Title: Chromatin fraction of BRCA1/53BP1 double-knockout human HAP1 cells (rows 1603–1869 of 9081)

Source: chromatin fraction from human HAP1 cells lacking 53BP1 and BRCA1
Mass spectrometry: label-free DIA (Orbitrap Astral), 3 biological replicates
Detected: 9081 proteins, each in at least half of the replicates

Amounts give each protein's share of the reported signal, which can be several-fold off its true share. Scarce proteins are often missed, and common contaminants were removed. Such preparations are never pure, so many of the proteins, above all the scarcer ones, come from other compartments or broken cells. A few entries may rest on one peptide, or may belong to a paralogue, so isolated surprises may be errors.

1603. Large ribosomal subunit protein eL30 (RPL30): 72 ppm, annotated in: cytoplasm
1604. Flavin reductase (NADPH) (BLVRB): 72 ppm, annotated in: cytoplasm
1605. Sarcolemmal membrane-associated protein (SLMAP): 72 ppm, annotated in: cell membrane and sarcolemma
1606. Phosphatidylserine lipase ABHD16A (ABHD16A): 72 ppm, annotated in: membrane
1607. Large ribosomal subunit protein uL11m (MRPL11): 72 ppm, annotated in: mitochondrion
1608. Protein lin-7 homolog A (LIN7A): 72 ppm, annotated in: cell membrane and basolateral cell membrane
1609. Endoplasmic reticulum resident protein 44 (ERP44): 72 ppm, annotated in: endoplasmic reticulum
1610. Mitotic spindle assembly checkpoint protein MAD2A (MAD2L1): 72 ppm, annotated in: nucleus and chromosome
1611. Receptor expression-enhancing protein 5 (REEP5): 72 ppm, annotated in: endoplasmic reticulum and sarcoplasmic reticulum membrane
1612. Leucine-rich repeat-containing protein 47 (LRRC47): 72 ppm
1613. Cyclin-dependent kinase 11B (CDK11B/CDK11A): 72 ppm, annotated in: cytoplasm and nucleus
1614. Translocator protein (TSPO): 71 ppm, annotated in: mitochondrion
1615. Ubiquinol-cytochrome c reductase complex assembly factor 2 (UQCC2): 71 ppm, annotated in: mitochondrion
1616. Endothelin-converting enzyme 1 (ECE1): 71 ppm, annotated in: cell membrane
1617. Transmembrane emp24 domain-containing protein 3 (TMED3): 71 ppm, annotated in: endoplasmic reticulum and Golgi
1618. Transcription elongation factor A protein 1 (TCEA1): 71 ppm, annotated in: nucleus
1619. Probable RNA-binding protein 19 (RBM19): 71 ppm, annotated in: nucleus and nucleolus
1620. RNA-binding protein RO60 (RO60): 71 ppm, annotated in: cytoplasm
1621. DnaJ homolog subfamily C member 13 (DNAJC13): 71 ppm, annotated in: early endosome and early endosome membrane
1622. Vacuolar protein sorting-associated protein 29 (VPS29): 71 ppm, annotated in: cytoplasm and membrane
1623. Ubiquitin carboxyl-terminal hydrolase 14 (USP14): 71 ppm, annotated in: cytoplasm and cell membrane
1624. NF-kappa-B-repressing factor (NKRF): 71 ppm, annotated in: nucleus and nucleolus
1625. Programmed cell death protein 5 (PDCD5): 71 ppm
1626. Actin-related protein 2/3 complex subunit 5 (ARPC5): 70 ppm, annotated in: cytoplasm and cytoskeleton
1627. Neuroplastin (NPTN): 70 ppm, annotated in: cell membrane and postsynaptic density
1628. Tricarboxylate transport protein, mitochondrial (SLC25A1): 70 ppm, annotated in: mitochondrion
1629. Nucleolar pre-ribosomal-associated protein 1 (URB1): 70 ppm, annotated in: nucleus and nucleolus
1630. EF-hand domain-containing protein D2 (EFHD2/EFHD1): 70 ppm, annotated in: membrane raft
1631. Creatine kinase U-type, mitochondrial (CKMT1A): 70 ppm, annotated in: mitochondrion
1632. Protein TASOR (TASOR): 70 ppm, annotated in: nucleus and chromosome
1633. Cathepsin D (CTSD): 70 ppm, annotated in: lysosome and melanosome
1634. Dihydropyrimidinase-related protein 5 (DPYSL5): 70 ppm, annotated in: cytoplasm
1635. Actin-related protein 2/3 complex subunit 1B (ARPC1B): 70 ppm, annotated in: cytoplasm and cytoskeleton
1636. Biliverdin reductase A (BLVRA): 70 ppm, annotated in: cytoplasm and cytosol
1637. Oxysterol-binding protein-related protein 1 (OSBPL1A): 70 ppm, annotated in: late endosome
1638. OCIA domain-containing protein 1 (OCIAD1): 70 ppm, annotated in: endosome
1639. Sorting nexin-12 (SNX12): 70 ppm, annotated in: membrane
1640. Large ribosomal subunit protein uL16 (RPL10): 70 ppm, annotated in: cytoplasm
1641. Spermine synthase (SMS): 69 ppm
1642. Protein Wiz (WIZ): 69 ppm, annotated in: nucleus
1643. Ribosome biogenesis protein WDR12 (WDR12): 69 ppm, annotated in: nucleus and nucleolus
1644. DNA primase large subunit (PRIM2): 69 ppm
1645. RNA binding motif protein, X-linked-like-1 (RBMXL1): 69 ppm, annotated in: nucleus
1646. Alpha-adducin (ADD1/ADD2): 69 ppm, annotated in: cytoplasm and cytoskeleton
1647. Hydroxysteroid dehydrogenase-like protein 2 (HSDL2): 69 ppm, annotated in: peroxisome and mitochondrion
1648. Double-strand break repair protein MRE11 (MRE11): 69 ppm, annotated in: nucleus and chromosome
1649. Telomerase RNA component interacting RNase (TRIR): 69 ppm
1650. Large ribosomal subunit protein uL2m (MRPL2): 69 ppm, annotated in: mitochondrion
1651. Lys-63-specific deubiquitinase BRCC36 (BRCC3): 69 ppm, annotated in: nucleus and cytoplasm
1652. Protein FAM3C (FAM3C): 69 ppm, annotated in: secreted and cytoplasmic vesicle
1653. U6 snRNA-associated Sm-like protein LSm1 (LSM1): 69 ppm, annotated in: cytoplasm and p-body
1654. Target of EGR1 protein 1 (TOE1): 69 ppm, annotated in: nucleus and nucleolus
1655. Glucosamine-6-phosphate deaminase 1 (GNPDA1): 68 ppm, annotated in: cytoplasm
1656. Cyclin-dependent kinase 2 (CDK2/CDK3): 68 ppm, annotated in: cytoplasm and cytoskeleton
1657. Ribosome-recycling factor, mitochondrial (MRRF): 68 ppm, annotated in: mitochondrion
1658. Exosome complex component RRP43 (EXOSC8): 68 ppm, annotated in: cytoplasm and nucleus
1659. Transmembrane protein 87A (TMEM87A): 68 ppm, annotated in: cell membrane and Golgi
1660. Nuclear transcription factor Y subunit beta (NFYB): 68 ppm, annotated in: nucleus
1661. Armadillo repeat-containing protein 1 (ARMC1): 68 ppm, annotated in: cytoplasm and mitochondrion
1662. Golgin subfamily A member 3 (GOLGA3): 68 ppm, annotated in: cytoplasm and Golgi
1663. ESF1 homolog (ESF1): 68 ppm, annotated in: nucleus and nucleolus
1664. Syntaxin-12 (STX12): 68 ppm, annotated in: endosome membrane and Golgi
1665. Large ribosomal subunit protein mL41 (MRPL41): 68 ppm, annotated in: mitochondrion
1666. Trans-Golgi network integral membrane protein 2 (TGOLN2): 68 ppm, annotated in: cell membrane and Golgi
1667. Protein Aster-C (GRAMD1C): 68 ppm, annotated in: endoplasmic reticulum and cell membrane
1668. Mitochondrial import receptor subunit TOM34 (TOMM34): 68 ppm, annotated in: cytoplasm and mitochondrion
1669. cAMP-dependent protein kinase type II-alpha regulatory subunit (PRKAR2A): 68 ppm, annotated in: cytoplasm and cell membrane
1670. Very-long-chain (3R)-3-hydroxyacyl-CoA dehydratase 2 (HACD2): 68 ppm, annotated in: endoplasmic reticulum
1671. Alanine--tRNA ligase, cytoplasmic (AARS1): 68 ppm, annotated in: cytoplasm and nucleus
1672. Adenine phosphoribosyltransferase (APRT): 68 ppm, annotated in: cytoplasm
1673. ATP-dependent RNA helicase DDX24 (DDX24): 68 ppm, annotated in: cytoplasm and nucleus
1674. 18S rRNA (guanine-N(7))-methyltransferase (BUD23): 68 ppm, annotated in: nucleus and nucleoplasm
1675. Spliceosome associated factor 3, U4/U6 recycling protein (SART3): 67 ppm, annotated in: nucleus and nucleoplasm
1676. Small ribosomal subunit protein uS14m (MRPS14): 67 ppm, annotated in: mitochondrion
1677. Glycogen phosphorylase, liver form (PYGL): 67 ppm, annotated in: cytoplasm and cytosol
1678. Na(+)/H(+) exchange regulatory cofactor NHE-RF1 (NHERF1): 67 ppm, annotated in: cytoplasm and apical cell membrane
1679. Large ribosomal subunit protein bL27m (MRPL27): 67 ppm, annotated in: mitochondrion
1680. La-related protein 4 (LARP4): 67 ppm, annotated in: cytoplasm and stress granule
1681. UDP-glucose 6-dehydrogenase (UGDH): 67 ppm
1682. Large ribosomal subunit protein uL24m (MRPL24): 67 ppm, annotated in: mitochondrion
1683. Fatty acyl-CoA reductase 1 (FAR1): 67 ppm, annotated in: peroxisome
1684. Nicastrin (NCSTN): 67 ppm, annotated in: membrane and cytoplasmic vesicle membrane
1685. Protein CDV3 homolog (CDV3): 67 ppm, annotated in: cytoplasm
1686. MKI67 FHA domain-interacting nucleolar phosphoprotein (NIFK): 67 ppm, annotated in: nucleus and nucleolus
1687. ATPase inhibitor, mitochondrial (ATP5IF1): 66 ppm, annotated in: mitochondrion
1688. Vacuole membrane protein 1 (VMP1): 66 ppm, annotated in: endoplasmic reticulum and cell membrane
1689. Transmembrane protein 70, mitochondrial (TMEM70): 66 ppm, annotated in: mitochondrion
1690. Small ribosomal subunit protein uS10m (MRPS10): 66 ppm, annotated in: mitochondrion
1691. Large ribosomal subunit protein bL12m (MRPL12): 66 ppm, annotated in: mitochondrion
1692. YTH domain-containing family protein 2 (YTHDF2): 66 ppm, annotated in: cytoplasm and cytosol
1693. Gamma-soluble NSF attachment protein (NAPG): 66 ppm, annotated in: membrane and Golgi
1694. Polyadenylate-binding protein-interacting protein 2 (PAIP2): 66 ppm, annotated in: cytoplasm
1695. Copine-3 (CPNE3/CPNE2/CPNE7/…): 66 ppm, annotated in: nucleus and cytoplasm
1696. Ubiquitin-like protein NEDD8 (NEDD8): 66 ppm, annotated in: nucleus
1697. Basal cell adhesion molecule (BCAM): 66 ppm, annotated in: cell membrane
1698. Thiosulfate sulfurtransferase (TST): 66 ppm, annotated in: mitochondrion
1699. Serine beta-lactamase-like protein LACTB, mitochondrial (LACTB): 65 ppm, annotated in: mitochondrion
1700. Cytochrome b-c1 complex subunit 9 (UQCR10): 65 ppm, annotated in: mitochondrion
1701. Protein phosphatase 1G (PPM1G): 65 ppm, annotated in: cytoplasm and membrane
1702. Nuclear transport factor 2 (NUTF2): 65 ppm, annotated in: cytoplasm and cytosol
1703. cAMP-dependent protein kinase catalytic subunit alpha (PRKACA): 65 ppm, annotated in: cytoplasm and cell membrane
1704. Diablo IAP-binding mitochondrial protein (DIABLO): 65 ppm, annotated in: mitochondrion and cytoplasm
1705. Peptidyl-prolyl cis-trans isomerase D (PPID): 65 ppm, annotated in: cytoplasm and nucleus
1706. Protein disulfide-isomerase TMX3 (TMX3): 65 ppm, annotated in: endoplasmic reticulum
1707. Large ribosomal subunit protein uL23m (MRPL23): 65 ppm, annotated in: mitochondrion
1708. Small ribosomal subunit protein uS11m (MRPS11): 65 ppm, annotated in: mitochondrion
1709. Eukaryotic translation initiation factor 2A (EIF2A): 65 ppm
1710. ATP-dependent RNA helicase SUPV3L1, mitochondrial (SUPV3L1): 65 ppm, annotated in: nucleus and mitochondrion
1711. Mitochondrial chaperone BCS1 (BCS1L): 65 ppm, annotated in: mitochondrion
1712. Protein transport protein Sec23B (SEC23B/SEC23A): 65 ppm, annotated in: cytoplasmic vesicle and copii-coated vesicle membrane
1713. Proteasome inhibitor PI31 subunit (PSMF1): 65 ppm, annotated in: cytoplasm and endoplasmic reticulum
1714. Zinc finger Ran-binding domain-containing protein 2 (ZRANB2): 65 ppm, annotated in: nucleus
1715. Enolase-phosphatase E1 (ENOPH1): 65 ppm, annotated in: cytoplasm and nucleus
1716. A-kinase anchor protein 8 (AKAP8): 65 ppm, annotated in: nucleus and nucleolus
1717. Ribosomal protein eS27-like (RPS27L): 65 ppm
1718. E3 ubiquitin-protein ligase RNF114 (RNF114): 65 ppm, annotated in: cytoplasm and nucleus
1719. Transcription factor MafG (MAFG): 64 ppm, annotated in: nucleus
1720. Chromatin target of PRMT1 protein (CHTOP): 64 ppm, annotated in: nucleus and nucleolus
1721. Zinc finger protein 280C (ZNF280C): 64 ppm, annotated in: nucleus
1722. Guanine nucleotide-binding protein G(I)/G(S)/G(T) subunit beta-1 (GNB1/GNB3): 64 ppm
1723. Coiled-coil domain-containing protein 43 (CCDC43): 64 ppm
1724. Epsin-2 (EPN2): 64 ppm, annotated in: cytoplasm and cytoplasmic vesicle
1725. Transforming protein RhoA (RHOA): 64 ppm, annotated in: cell membrane and cytoplasm
1726. Periodic tryptophan protein 2 homolog (PWP2): 64 ppm, annotated in: nucleus and nucleolus
1727. Protein FAM98A (FAM98A): 64 ppm
1728. Cell cycle control protein 50A (TMEM30A): 64 ppm, annotated in: membrane and cell membrane
1729. Intermembrane lipid transfer protein VPS13C (VPS13C): 64 ppm, annotated in: mitochondrion and lipid droplet
1730. Chloride intracellular channel protein 4 (CLIC4): 64 ppm, annotated in: cytoplasm and cytoskeleton
1731. ER lumen protein-retaining receptor 1 (KDELR1/KDELR2): 64 ppm, annotated in: Golgi and cytoplasmic vesicle
1732. Annexin A6 (ANXA6): 63 ppm, annotated in: cytoplasm and melanosome
1733. Eukaryotic translation initiation factor 4 gamma 2 (EIF4G2): 63 ppm
1734. D-beta-hydroxybutyrate dehydrogenase, mitochondrial (BDH1): 63 ppm, annotated in: mitochondrion
1735. 1-phosphatidylinositol 4,5-bisphosphate phosphodiesterase beta-3 (PLCB3): 63 ppm, annotated in: cytoplasm and membrane
1736. ELAV-like protein 2 (ELAVL2): 63 ppm
1737. Desmoplakin (DSP): 63 ppm, annotated in: cell junction and desmosome
1738. Alpha-soluble NSF attachment protein (NAPA): 63 ppm, annotated in: cell membrane
1739. Zinc phosphodiesterase ELAC protein 2 (ELAC2): 63 ppm, annotated in: mitochondrion and nucleus
1740. Nucleoporin Nup37 (NUP37): 63 ppm, annotated in: chromosome and centromere
1741. Synaptogyrin-2 (SYNGR2): 63 ppm, annotated in: cytoplasmic vesicle membrane and cytoplasmic vesicle
1742. Brain mitochondrial carrier protein 1 (SLC25A14): 63 ppm, annotated in: mitochondrion
1743. DNA-directed RNA polymerase I subunit RPA34 (POLR1G): 63 ppm, annotated in: nucleus and nucleolus
1744. Transcriptional regulator ATRX (ATRX): 63 ppm, annotated in: nucleus and chromosome
1745. FERM, ARHGEF and pleckstrin domain-containing protein 1 (FARP1): 63 ppm, annotated in: cell membrane and synapse
1746. Transmembrane protein 214 (TMEM214): 63 ppm, annotated in: endoplasmic reticulum
1747. CD99 antigen (CD99): 63 ppm, annotated in: membrane
1748. WD repeat-containing protein 82 (WDR82): 63 ppm, annotated in: nucleus and chromosome
1749. Golgi-resident adenosine 3',5'-bisphosphate 3'-phosphatase (BPNT2): 63 ppm, annotated in: Golgi
1750. PDZ domain-containing protein 11 (PDZD11): 63 ppm, annotated in: secreted and cytoplasm
1751. Beta-catenin-like protein 1 (CTNNBL1): 63 ppm, annotated in: nucleus and cytoplasm
1752. AT-rich interactive domain-containing protein 1A (ARID1A): 63 ppm, annotated in: nucleus
1753. Histone H1.4 (H1-4): 63 ppm, annotated in: nucleus and chromosome
1754. Protein LSM14 homolog A (LSM14A): 63 ppm, annotated in: cytoplasm and p-body
1755. ADP-ribosylation factor-like protein 6-interacting protein 1 (ARL6IP1): 62 ppm, annotated in: endomembrane system and endoplasmic reticulum
1756. Nucleoredoxin (NXN): 62 ppm, annotated in: cytoplasm and cytosol
1757. Protein diaphanous homolog 1 (DIAPH1): 62 ppm, annotated in: cell membrane and cell projection
1758. Sortilin (SORT1): 62 ppm, annotated in: Golgi and endosome membrane
1759. Mitochondrial inner membrane protease subunit 2 (IMMP2L): 62 ppm, annotated in: mitochondrion
1760. Dynamin-like GTPase OPA1, mitochondrial (OPA1): 62 ppm, annotated in: mitochondrion
1761. GTP:AMP phosphotransferase AK3, mitochondrial (AK3): 62 ppm, annotated in: mitochondrion
1762. Pre-mRNA-splicing regulator WTAP (WTAP): 62 ppm, annotated in: nucleus and nucleoplasm
1763. Bleomycin hydrolase (BLMH): 62 ppm, annotated in: cytoplasm and cytoplasmic granule
1764. Carboxypeptidase D (CPD): 62 ppm, annotated in: cell membrane
1765. Cofilin-2 (CFL2): 62 ppm, annotated in: nucleus and cytoplasm
1766. Condensin complex subunit 1 (NCAPD2): 62 ppm, annotated in: nucleus and cytoplasm
1767. Cilia- and flagella-associated protein 20 (CFAP20): 62 ppm, annotated in: nucleus and cytoplasm
1768. Lanosterol synthase (LSS): 62 ppm, annotated in: endoplasmic reticulum
1769. Density-regulated protein (DENR): 62 ppm, annotated in: cytoplasm
1770. Proteasome assembly chaperone 1 (PSMG1): 62 ppm, annotated in: cytoplasm and endoplasmic reticulum
1771. V-type proton ATPase subunit d 1 (ATP6V0D1): 62 ppm, annotated in: membrane and lysosome
1772. Upstream stimulatory factor 2 (USF2): 62 ppm, annotated in: nucleus
1773. Phosphoribosyl pyrophosphate synthase-associated protein 2 (PRPSAP2): 62 ppm
1774. Phospholipid-transporting ATPase IG (ATP11C): 62 ppm, annotated in: cell membrane and endoplasmic reticulum
1775. THO complex subunit 7 (THOC7): 62 ppm, annotated in: cytoplasm and nucleus
1776. Large ribosomal subunit protein uL16m (MRPL16): 62 ppm, annotated in: mitochondrion
1777. Signal peptidase complex subunit 1 (SPCS1): 61 ppm, annotated in: endoplasmic reticulum
1778. 2',5'-phosphodiesterase 12 (PDE12): 61 ppm, annotated in: mitochondrion
1779. Small ribosomal subunit protein mS33 (MRPS33): 61 ppm, annotated in: mitochondrion
1780. Dimethyladenosine transferase (DIMT1): 61 ppm, annotated in: nucleus and nucleoplasm
1781. Protein FAM50A (FAM50A): 61 ppm, annotated in: nucleus
1782. Histone acetyltransferase KAT7 (KAT7): 61 ppm, annotated in: nucleus and chromosome
1783. Tyrosine-protein kinase Yes (YES1/SRC/FYN/…): 61 ppm, annotated in: cell membrane and cytoplasm
1784. Golgi SNAP receptor complex member 2 (GOSR2): 61 ppm, annotated in: Golgi and endoplasmic reticulum
1785. Replication factor C subunit 2 (RFC2): 61 ppm, annotated in: nucleus
1786. Midasin (MDN1): 61 ppm, annotated in: nucleus and nucleolus
1787. Transportin-2 (TNPO2): 61 ppm, annotated in: cytoplasm and nucleus
1788. RNA-binding protein Musashi homolog 1 (MSI1): 61 ppm, annotated in: cytoplasm and nucleus
1789. Catalase (CAT): 61 ppm, annotated in: peroxisome
1790. Ribosomal RNA-processing protein 8 (RRP8): 61 ppm, annotated in: nucleus and nucleolus
1791. mRNA cap guanine-N(7) methyltransferase (RNMT): 61 ppm, annotated in: nucleus
1792. Chitobiosyldiphosphodolichol beta-mannosyltransferase (ALG1): 61 ppm, annotated in: endoplasmic reticulum
1793. Prolyl endopeptidase (PREP): 61 ppm, annotated in: cytoplasm
1794. Large ribosomal subunit protein eL20 (RPL18A): 61 ppm, annotated in: cytoplasm
1795. Ubiquitin-conjugating enzyme E2 variant 1 (UBE2V1): 60 ppm, annotated in: nucleus
1796. Splicing factor, arginine/serine-rich 19 (SCAF1): 60 ppm, annotated in: nucleus
1797. Twinfilin-1 (TWF1): 60 ppm, annotated in: cytoplasm and cytoskeleton
1798. Ribonuclease inhibitor (RNH1): 60 ppm, annotated in: cytoplasm and nucleus
1799. Vacuolar protein sorting-associated protein 45 (VPS45): 60 ppm, annotated in: Golgi and endosome membrane
1800. General vesicular transport factor p115 (USO1): 60 ppm, annotated in: cytoplasm and cytosol
1801. Zinc finger protein 724 (ZNF724/ZNF273/ZNF429/…): 60 ppm, annotated in: nucleus
1802. COP9 signalosome complex subunit 6 (COPS6): 60 ppm, annotated in: nucleus and cytoplasm
1803. Cation-dependent mannose-6-phosphate receptor (M6PR): 60 ppm, annotated in: lysosome
1804. Ras-related protein Rab-3D (RAB3D): 60 ppm, annotated in: cell membrane
1805. WD repeat-containing protein 43 (WDR43): 60 ppm, annotated in: nucleus and nucleolus
1806. PCNA-associated factor (PCLAF): 60 ppm, annotated in: nucleus and cytoplasm
1807. Exosome complex component CSL4 (EXOSC1): 60 ppm, annotated in: nucleus and nucleolus
1808. Spindlin-4 (SPIN4): 60 ppm, annotated in: cytoplasm and nucleus
1809. Small ribosomal subunit protein mS40 (MRPS18B): 59 ppm, annotated in: mitochondrion
1810. CD70 antigen (CD70): 59 ppm, annotated in: cell membrane
1811. Syntenin-1 (SDCBP): 59 ppm, annotated in: cell junction and focal adhesion
1812. Cell division cycle-associated protein 7 (CDCA7): 59 ppm, annotated in: nucleus and cytoplasm
1813. Glycogenin-1 (GYG1): 59 ppm, annotated in: cytoplasm and nucleus
1814. Nucleoporin NUP188 (NUP188): 59 ppm, annotated in: nucleus and nuclear pore complex
1815. Early endosome antigen 1 (EEA1): 59 ppm, annotated in: cytoplasm and early endosome membrane
1816. Pre-mRNA-splicing factor SPF27 (BCAS2): 59 ppm, annotated in: nucleus and nucleolus
1817. Nitric oxide synthase-interacting protein (NOSIP): 59 ppm, annotated in: cytoplasm and nucleus
1818. DNA (cytosine-5)-methyltransferase 3A (DNMT3A/DNMT3B): 59 ppm, annotated in: nucleus and chromosome
1819. Nuclear valosin-containing protein-like (NVL): 59 ppm, annotated in: nucleus and nucleoplasm
1820. Src substrate cortactin (CTTN): 59 ppm, annotated in: cytoplasm and cytoskeleton
1821. Alpha-actinin-2 (ACTN2): 59 ppm, detected in 2 of 3, annotated in: cytoplasm and myofibril
1822. Chromodomain-helicase-DNA-binding protein 1-like (CHD1L): 59 ppm, annotated in: nucleus and chromosome
1823. Basic helix-loop-helix domain-containing protein USF3 (USF3): 59 ppm, annotated in: nucleus
1824. Pre-mRNA-splicing factor ATP-dependent RNA helicase DHX16 (DHX16): 59 ppm, annotated in: nucleus and nucleoplasm
1825. Zinc finger CCCH-type antiviral protein 1 (ZC3HAV1): 59 ppm, annotated in: cytoplasm and nucleus
1826. Armadillo repeat-containing X-linked protein 3 (ARMCX3): 59 ppm, annotated in: mitochondrion and cytoplasm
1827. Man(5)GlcNAc(2)-PP-dolichol translocation protein RFT1 (RFT1): 59 ppm, annotated in: endoplasmic reticulum
1828. Procollagen galactosyltransferase 1 (COLGALT1): 59 ppm, annotated in: endoplasmic reticulum
1829. DNA-directed RNA polymerase III subunit RPC1 (POLR3A): 59 ppm, annotated in: nucleus and cytoplasm
1830. SH3 and PX domain-containing protein 2B (SH3PXD2B): 58 ppm, annotated in: cytoplasm and cell projection
1831. Proton-transporting V-type ATPase complex assembly regulator TMEM9 (TMEM9): 58 ppm, annotated in: lysosome and late endosome membrane
1832. Histidine--tRNA ligase, mitochondrial (HARS2): 58 ppm, annotated in: mitochondrion
1833. Ribosomal RNA processing protein 1 homolog A (RRP1): 58 ppm, annotated in: nucleus and nucleolus
1834. DNA-directed RNA polymerases I, II, and III subunit RPABC5 (POLR2L): 58 ppm, annotated in: nucleus and nucleolus
1835. C-terminal-binding protein 2 (CTBP2): 58 ppm, annotated in: nucleus and synapse
1836. HEAT repeat-containing protein 1 (HEATR1): 58 ppm, annotated in: nucleus and nucleolus
1837. Myeloid-derived growth factor (MYDGF): 58 ppm, annotated in: secreted and endoplasmic reticulum
1838. Large ribosomal subunit protein mL49 (MRPL49): 58 ppm, annotated in: mitochondrion
1839. Ubiquitin-conjugating enzyme E2 S (UBE2S): 58 ppm
1840. Guanine nucleotide-binding protein subunit alpha-11 (GNA11): 58 ppm, annotated in: cell membrane and cytoplasm
1841. Large ribosomal subunit protein bL17m (MRPL17): 58 ppm, annotated in: mitochondrion
1842. Carnitine O-palmitoyltransferase 1, liver isoform (CPT1A): 58 ppm, annotated in: mitochondrion
1843. Mitochondrial pyruvate carrier 2 (MPC2): 58 ppm, annotated in: mitochondrion
1844. Leukotriene A-4 hydrolase (LTA4H): 58 ppm, annotated in: cytoplasm
1845. Leucine-rich repeat and calponin homology domain-containing protein 2 (LRCH2): 58 ppm
1846. Serine palmitoyltransferase 1 (SPTLC1): 58 ppm, annotated in: endoplasmic reticulum
1847. RB1-inducible coiled-coil protein 1 (RB1CC1): 58 ppm, annotated in: nucleus and cytoplasm
1848. NADH dehydrogenase [ubiquinone] 1 alpha subcomplex assembly factor 3 (NDUFAF3): 58 ppm, annotated in: nucleus and mitochondrion
1849. Transcription factor 20 (TCF20): 58 ppm, annotated in: nucleus
1850. Casein kinase I isoform alpha (CSNK1A1/CSNK1A1L): 58 ppm, annotated in: cytoplasm and cytoskeleton
1851. Ras-related protein Rab-9A (RAB9A/RAB9B): 57 ppm, annotated in: cell membrane and endoplasmic reticulum
1852. 28S rRNA (uridine-N(3))-methyltransferase (SPOUT1): 57 ppm, annotated in: cytoplasm and cytoskeleton
1853. WD repeat-containing protein 3 (WDR3): 57 ppm, annotated in: nucleus and nucleolus
1854. Lipoamide acyltransferase component of branched-chain alpha-keto acid dehydrogenase complex, mitochondrial (DBT): 57 ppm, annotated in: mitochondrion
1855. Cullin-3 (CUL3): 57 ppm, annotated in: nucleus and Golgi
1856. Lipolysis-stimulated lipoprotein receptor (LSR): 57 ppm, annotated in: cell membrane and cell junction
1857. Large ribosomal subunit protein mL65 (MRPS30): 57 ppm, annotated in: mitochondrion
1858. FAD-dependent oxidoreductase domain-containing protein 1 (FOXRED1): 57 ppm, annotated in: mitochondrion
1859. Adenylosuccinate lyase (ADSL): 57 ppm
1860. Actin, gamma-enteric smooth muscle (ACTG2/ACTC1): 57 ppm, annotated in: cytoplasm and cytoskeleton
1861. Pseudouridylate synthase 1 homolog (PUS1): 57 ppm, annotated in: mitochondrion and nucleus
1862. Serum paraoxonase/arylesterase 2 (PON2): 57 ppm, annotated in: membrane
1863. Putative divalent cation/proton antiporter TMEM165 (TMEM165): 57 ppm, annotated in: Golgi
1864. Chromodomain-helicase-DNA-binding protein 7 (CHD7): 57 ppm, annotated in: nucleus and nucleolus
1865. PCI domain-containing protein 2 (PCID2): 57 ppm, annotated in: cytoplasm and nucleus
1866. Torsin-1A-interacting protein 1 (TOR1AIP1): 57 ppm, annotated in: nucleus
1867. Protein jagunal homolog 1 (JAGN1): 57 ppm, annotated in: endoplasmic reticulum
1868. Adhesion G protein-coupled receptor L1 (ADGRL1): 57 ppm, annotated in: cell membrane and cell projection
1869. UDP-N-acetylglucosamine transporter (SLC35A3): 57 ppm, annotated in: Golgi